dhx8, ATP-dependent RNA helicase DHX8 in Danio rerio

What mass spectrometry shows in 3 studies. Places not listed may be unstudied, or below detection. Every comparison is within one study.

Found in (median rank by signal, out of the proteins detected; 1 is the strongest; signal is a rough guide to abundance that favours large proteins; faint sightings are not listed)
PAC2 cells	no. 1500 of 6400 (1 study)
larval trunk	no. 2600 of 5700 (1 study)
embryo	no. 3800 of 7700 (1 study)